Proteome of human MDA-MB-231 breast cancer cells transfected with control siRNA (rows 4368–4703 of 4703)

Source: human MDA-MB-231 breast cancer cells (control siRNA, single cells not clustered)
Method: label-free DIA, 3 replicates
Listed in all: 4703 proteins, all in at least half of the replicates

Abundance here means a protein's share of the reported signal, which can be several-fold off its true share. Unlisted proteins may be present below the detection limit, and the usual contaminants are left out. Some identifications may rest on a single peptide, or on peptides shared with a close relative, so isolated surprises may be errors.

| gene | abundance (ppm) | found in |
| --- | --- | --- |
| SHMT1 | 5.9 | 2/3 |
| ZDHHC12 | 5.9 | 3/3 |
| SDE2 | 5.9 | 3/3 |
| PPIP5K2 | 5.9 | 3/3 |
| UBE2L6 | 5.9 | 3/3 |
| IFIT5 | 5.9 | 3/3 |
| SNX18 | 5.9 | 3/3 |
| ME1 | 5.9 | 3/3 |
| GNG5 | 5.9 | 3/3 |
| POLA1 | 5.8 | 3/3 |
| MAPRE2 | 5.8 | 3/3 |
| RCOR2 | 5.8 | 2/3 |
| FYTTD1 | 5.8 | 2/3 |
| PCDHGB2 | 5.8 | 3/3 |
| ANAPC4 | 5.8 | 3/3 |
| PMS2P11 | 5.8 | 3/3 |
| LGMN | 5.7 | 3/3 |
| STK4 | 5.7 | 3/3 |
| RILP | 5.7 | 2/3 |
| ACTR5 | 5.7 | 3/3 |
| DHX32 | 5.6 | 3/3 |
| MCUR1 | 5.6 | 3/3 |
| SDF2L1 | 5.6 | 3/3 |
| DNAJB9 | 5.5 | 2/3 |
| CAPN9 | 5.5 | 3/3 |
| SRSF8 | 5.5 | 3/3 |
| TAF2 | 5.5 | 3/3 |
| PDZD11 | 5.4 | 2/3 |
| HMBS | 5.4 | 3/3 |
| TNFAIP8 | 5.4 | 2/3 |
| EPHB3 | 5.4 | 2/3 |
| MMAA | 5.4 | 3/3 |
| TGFBI | 5.4 | 3/3 |
| GAK | 5.4 | 3/3 |
| COG8 | 5.4 | 3/3 |
| LRRC41 | 5.4 | 3/3 |
| METTL13 | 5.4 | 3/3 |
| ORC2 | 5.4 | 3/3 |
| MNT | 5.3 | 3/3 |
| EHHADH | 5.3 | 3/3 |
| C5orf24 | 5.3 | 3/3 |
| ESRRA | 5.3 | 3/3 |
| WDR89 | 5.3 | 3/3 |
| SLC39A9 | 5.3 | 3/3 |
| SMARCAD1 | 5.2 | 3/3 |
| MANBAL | 5.2 | 3/3 |
| HAUS6 | 5.2 | 3/3 |
| RIOK2 | 5.2 | 3/3 |
| AAMP | 5.2 | 3/3 |
| XPO6 | 5.2 | 3/3 |
| MUC5AC | 5.2 | 3/3 |
| ADGRG1 | 5.1 | 3/3 |
| ATP5PF | 5.1 | 3/3 |
| CNNM3 | 5.1 | 3/3 |
| SCML2 | 5.1 | 3/3 |
| ARSL | 5.1 | 3/3 |
| ITPRIPL2 | 5 | 3/3 |
| AASDHPPT | 5 | 3/3 |
| STK11IP | 5 | 3/3 |
| PRCP | 5 | 3/3 |
| SLC35G2 | 5 | 3/3 |
| PTPN9 | 5 | 3/3 |
| SLC7A6 | 5 | 3/3 |
| GMPR | 4.9 | 3/3 |
| UBE2Z | 4.9 | 3/3 |
| SCN1A | 4.9 | 2/3 |
| ZDHHC20 | 4.9 | 3/3 |
| TXNRD2 | 4.9 | 3/3 |
| SYNJ2 | 4.9 | 3/3 |
| GCLC | 4.9 | 3/3 |
| MAP3K7 | 4.9 | 3/3 |
| UBE4B | 4.9 | 3/3 |
| PDPK1 | 4.9 | 3/3 |
| SLC35D1 | 4.9 | 3/3 |
| CCDC50 | 4.8 | 3/3 |
| PTPRM | 4.8 | 3/3 |
| SERINC3 | 4.8 | 3/3 |
| USP32 | 4.8 | 3/3 |
| CDKN2AIPNL | 4.8 | 3/3 |
| NDUFAF1 | 4.7 | 3/3 |
| RPS6KA1 | 4.7 | 3/3 |
| MICU1 | 4.7 | 3/3 |
| NDUFB7 | 4.7 | 3/3 |
| INTS2 | 4.7 | 3/3 |
| PLCD3 | 4.6 | 2/3 |
| VPS26C | 4.6 | 3/3 |
| MIGA1 | 4.6 | 3/3 |
| PIEZO1 | 4.6 | 2/3 |
| HFE | 4.6 | 3/3 |
| NSRP1 | 4.5 | 3/3 |
| AJUBA | 4.5 | 3/3 |
| SP1 | 4.5 | 3/3 |
| C19orf53 | 4.5 | 3/3 |
| C8orf33 | 4.4 | 3/3 |
| PCLAF | 4.4 | 3/3 |
| SMIM11 | 4.3 | 3/3 |
| AKT1S1 | 4.3 | 3/3 |
| SLC35F6 | 4.3 | 3/3 |
| ME3 | 4.3 | 3/3 |
| CWC15 | 4.3 | 3/3 |
| SLC25A29 | 4.3 | 3/3 |
| C6orf89 | 4.3 | 3/3 |
| EXOC1 | 4.3 | 3/3 |
| STK39 | 4.3 | 3/3 |
| ATR | 4.2 | 3/3 |
| MTG1 | 4.2 | 3/3 |
| MTMR1 | 4.2 | 3/3 |
| RICTOR | 4.2 | 3/3 |
| ECD | 4.2 | 3/3 |
| EIF4G3 | 4.1 | 3/3 |
| ANKH | 4.1 | 3/3 |
| TNFRSF10D | 4.1 | 3/3 |
| ARHGEF7 | 4.1 | 3/3 |
| NDUFV3 | 4.1 | 3/3 |
| VTI1A | 4 | 3/3 |
| PXK | 4 | 3/3 |
| ZNF217 | 4 | 3/3 |
| APAF1 | 4 | 3/3 |
| SBF1 | 3.9 | 3/3 |
| ISCA1 | 3.9 | 3/3 |
| MTFR1L | 3.9 | 3/3 |
| TTC17 | 3.9 | 3/3 |
| GRK5 | 3.9 | 2/3 |
| SLC25A26 | 3.9 | 3/3 |
| NR3C1 | 3.8 | 3/3 |
| GTF3C2 | 3.8 | 3/3 |
| PPP4R3B | 3.8 | 3/3 |
| RTN4IP1 | 3.8 | 3/3 |
| LHFPL2 | 3.7 | 3/3 |
| SHCBP1 | 3.7 | 3/3 |
| POLA2 | 3.7 | 3/3 |
| TTC12 | 3.7 | 3/3 |
| KCTD5 | 3.6 | 3/3 |
| ANTXR1 | 3.6 | 3/3 |
| GOLGA1 | 3.6 | 3/3 |
| SLC4A8 | 3.6 | 2/3 |
| EFNB2 | 3.6 | 3/3 |
| SGF29 | 3.6 | 3/3 |
| BEND3 | 3.6 | 3/3 |
| CHTF18 | 3.6 | 3/3 |
| ERG28 | 3.6 | 3/3 |
| EXOC6 | 3.6 | 3/3 |
| COX6B1 | 3.6 | 3/3 |
| NAF1 | 3.5 | 3/3 |
| RPL36AL | 3.5 | 3/3 |
| SLC4A11 | 3.5 | 3/3 |
| CCNC | 3.5 | 3/3 |
| F2RL3 | 3.4 | 3/3 |
| ADCY7 | 3.4 | 3/3 |
| FZD6 | 3.4 | 3/3 |
| ANAPC5 | 3.3 | 3/3 |
| CASP2 | 3.3 | 2/3 |
| RNF123 | 3.3 | 3/3 |
| CHD3 | 3.3 | 3/3 |
| EPHA7 | 3.3 | 3/3 |
| TAF10 | 3.3 | 3/3 |
| LRP1 | 3.2 | 3/3 |
| AP5B1 | 3.2 | 3/3 |
| USP48 | 3.2 | 3/3 |
| POP4 | 3.1 | 3/3 |
| CERS5 | 3.1 | 3/3 |
| PHKB | 3.1 | 3/3 |
| SLC12A7 | 3.1 | 3/3 |
| NEB | 3.1 | 3/3 |
| PPHLN1 | 3.1 | 3/3 |
| SMIM13 | 3.1 | 3/3 |
| C6orf136 | 3.1 | 3/3 |
| SNX19 | 3.1 | 3/3 |
| TRIO | 3.1 | 3/3 |
| WDR47 | 3.1 | 3/3 |
| ELP4 | 3.1 | 3/3 |
| MFSD12 | 3 | 3/3 |
| IGSF8 | 3 | 3/3 |
| DHDDS | 3 | 3/3 |
| CKS1B | 3 | 3/3 |
| CEP250 | 3 | 3/3 |
| LAGE3 | 3 | 3/3 |
| CARNMT1 | 2.9 | 3/3 |
| PCNT | 2.9 | 3/3 |
| LTBR | 2.9 | 3/3 |
| MFSD5 | 2.9 | 3/3 |
| PPP1R12C | 2.9 | 3/3 |
| TSPAN4 | 2.8 | 3/3 |
| COL18A1 | 2.8 | 3/3 |
| DTX3L | 2.8 | 3/3 |
| HEATR6 | 2.8 | 3/3 |
| TIA1 | 2.8 | 3/3 |
| ADAMTS15 | 2.8 | 3/3 |
| BRAT1 | 2.8 | 3/3 |
| LZTFL1 | 2.8 | 3/3 |
| RPF1 | 2.8 | 3/3 |
| EDRF1 | 2.8 | 3/3 |
| SLC41A1 | 2.7 | 3/3 |
| CETN2 | 2.7 | 2/3 |
| INTS15 | 2.7 | 3/3 |
| UBR2 | 2.7 | 3/3 |
| SMDT1 | 2.7 | 2/3 |
| KIF15 | 2.6 | 3/3 |
| CCDC126 | 2.6 | 2/3 |
| NEDD1 | 2.6 | 2/3 |
| NOMO1 | 2.6 | 3/3 |
| USP34 | 2.5 | 3/3 |
| DMD | 2.5 | 3/3 |
| TMEM38B | 2.5 | 3/3 |
| OGFOD1 | 2.5 | 3/3 |
| AGAP1 | 2.4 | 3/3 |
| FAM234A | 2.4 | 2/3 |
| KCTD9 | 2.4 | 3/3 |
| TAF5 | 2.4 | 3/3 |
| DOCK1 | 2.4 | 3/3 |
| SP3 | 2.3 | 3/3 |
| RABEP1 | 2.3 | 2/3 |
| CHORDC1 | 2.3 | 3/3 |
| RPAP2 | 2.3 | 3/3 |
| SLC35A3 | 2.3 | 3/3 |
| PARP14 | 2.3 | 3/3 |
| ID1 | 2.3 | 3/3 |
| SAMD4B | 2.3 | 3/3 |
| VEZT | 2.3 | 3/3 |
| CD99L2 | 2.3 | 3/3 |
| RIT1 | 2.3 | 3/3 |
| SETD1A | 2.2 | 3/3 |
| AP4B1 | 2.2 | 3/3 |
| CACUL1 | 2.2 | 3/3 |
| MASTL | 2.2 | 3/3 |
| KLC4 | 2.2 | 3/3 |
| AMFR | 2.2 | 3/3 |
| RANBP6 | 2.1 | 3/3 |
| SPAG5 | 2.1 | 3/3 |
| THADA | 2.1 | 3/3 |
| COMMD8 | 2.1 | 2/3 |
| MXRA8 | 2 | 3/3 |
| KTI12 | 2 | 3/3 |
| E2F3 | 2 | 3/3 |
| GIT1 | 2 | 3/3 |
| SLC26A6 | 2 | 3/3 |
| SLC39A6 | 2 | 3/3 |
| MMAB | 2 | 3/3 |
| HARS2 | 2 | 3/3 |
| IFI27 | 1.9 | 3/3 |
| LEPROT | 1.9 | 3/3 |
| BABAM1 | 1.9 | 3/3 |
| CCNT2 | 1.9 | 3/3 |
| TMOD2 | 1.9 | 3/3 |
| GAS6 | 1.9 | 3/3 |
| ERCC1 | 1.9 | 3/3 |
| UGGT2 | 1.9 | 3/3 |
| CDC42EP4 | 1.8 | 3/3 |
| OCC1 | 1.8 | 3/3 |
| EXOC6B | 1.8 | 3/3 |
| ATP7A | 1.8 | 3/3 |
| YTHDC1 | 1.8 | 3/3 |
| MYO10 | 1.8 | 3/3 |
| TBC1D20 | 1.7 | 3/3 |
| PDSS1 | 1.7 | 2/3 |
| UBA52 | 1.7 | 3/3 |
| ETV6 | 1.7 | 3/3 |
| FEM1B | 1.7 | 3/3 |
| WAC | 1.7 | 3/3 |
| KIF13A | 1.7 | 2/3 |
| KLHL11 | 1.7 | 3/3 |
| RAI1 | 1.7 | 3/3 |
| PAK4 | 1.6 | 3/3 |
| PLD1 | 1.6 | 3/3 |
| AMPD3 | 1.5 | 3/3 |
| CEP152 | 1.5 | 2/3 |
| LZTR1 | 1.5 | 3/3 |
| MARCHF6 | 1.5 | 2/3 |
| PAPSS1 | 1.5 | 3/3 |
| VAV2 | 1.5 | 3/3 |
| CENPP | 1.4 | 3/3 |
| LACC1 | 1.4 | 3/3 |
| CEP41 | 1.4 | 3/3 |
| DOP1B | 1.4 | 3/3 |
| RPL22L1 | 1.4 | 3/3 |
| H3-5 | 1.4 | 2/3 |
| CTF1 | 1.4 | 3/3 |
| ARHGEF10 | 1.3 | 3/3 |
| SPRY2 | 1.3 | 2/3 |
| KDM5A | 1.3 | 3/3 |
| TARS2 | 1.3 | 2/3 |
| GSDMD | 1.3 | 3/3 |
| DHTKD1 | 1.3 | 2/3 |
| APIP | 1.3 | 2/3 |
| SHROOM1 | 1.2 | 3/3 |
| ABHD14A | 1.2 | 3/3 |
| MYO19 | 1.2 | 3/3 |
| PKNOX1 | 1.2 | 3/3 |
| CCNL1 | 1.2 | 3/3 |
| ATG101 | 1.1 | 3/3 |
| NUDT2 | 1.1 | 3/3 |
| ZBTB4 | 1.1 | 2/3 |
| ICE2 | 1.1 | 3/3 |
| RNF7 | 1.1 | 2/3 |
| TMEM135 | 1.1 | 3/3 |
| PIGO | 1.1 | 3/3 |
| PGPEP1 | 1 | 3/3 |
| POMGNT2 | 1 | 3/3 |
| CHST7 | 0.97 | 3/3 |
| ZNF787 | 0.94 | 3/3 |
| CDAN1 | 0.92 | 3/3 |
| DCUN1D3 | 0.91 | 3/3 |
| LDHAL6A | 0.91 | 2/3 |
| AFAP1L2 | 0.91 | 3/3 |
| DHX58 | 0.91 | 2/3 |
| FBXO7 | 0.9 | 3/3 |
| TMEM39A | 0.9 | 3/3 |
| GPR39 | 0.85 | 3/3 |
| VKORC1 | 0.78 | 3/3 |
| HTT | 0.76 | 3/3 |
| USP22 | 0.75 | 3/3 |
| PDE8A | 0.75 | 3/3 |
| SCYL3 | 0.74 | 3/3 |
| NAT1 | 0.74 | 2/3 |
| CD46 | 0.74 | 3/3 |
| SELENON | 0.74 | 3/3 |
| SENP8 | 0.63 | 3/3 |
| XXYLT1 | 0.59 | 3/3 |
| KIF16B | 0.58 | 3/3 |
| FANCI | 0.57 | 3/3 |
| COX7C | 0.49 | 3/3 |
| EIF4E2 | 0.44 | 3/3 |
| SLC26A2 | 0.38 | 2/3 |
| KBTBD6 | 0.37 | 3/3 |
| DPY30 | 0.35 | 2/3 |
| FOXA2 | 0.34 | 3/3 |
| SYTL4 | 0.33 | 2/3 |
| LRP5 | 0.33 | 3/3 |
| CERS6 | 0.3 | 2/3 |
| COMTD1 | 0.28 | 3/3 |
| XPO4 | 0.27 | 2/3 |
| DAAM1 | 0.25 | 2/3 |
| ZNF280C | 0.21 | 3/3 |
| TPM2 | 0.19 | 3/3 |
| NFRKB | 0.12 | 3/3 |
| PTGR2 | 0.12 | 3/3 |